Title: Histone domain-containing protein (NFYC) in Gallus gallus

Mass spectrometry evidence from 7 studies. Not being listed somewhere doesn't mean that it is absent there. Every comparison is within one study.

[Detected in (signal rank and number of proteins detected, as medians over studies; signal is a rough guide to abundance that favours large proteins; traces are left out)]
- bursa of Fabricius (Gallus gallus with Reticuloendotheliosis virus): #1600 of 5600 (1 study)
- chondrogenic micromass culture: #2300 of 5900 (1 study)
- DT40 cells: #2700 of 5100 (2 studies, 2600 to 2700)
- liver: #2900 of 5300 (1 study)
- brain: #3900 of 6300 (1 study)

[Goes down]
- day 15 vs day 1 of chondrogenic culture, in chondrogenic micromass cultures from chicken embryonic limb bud chondroprogenitor cells: quantified only in Day 1 (n=3)
- day 6 vs day 1 of chondrogenic culture, in chondrogenic micromass cultures from chicken embryonic limb bud chondroprogenitor cells: quantified only in Day 1 (n=3)

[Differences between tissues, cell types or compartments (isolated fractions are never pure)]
- migrasomes (collagen) vs cell body, in Gallus gallus embryo cells: 1.6× lower (n=3)
- migrasomes (trypsin) vs cell body, in Gallus gallus embryo cells: 1.4× lower (n=2)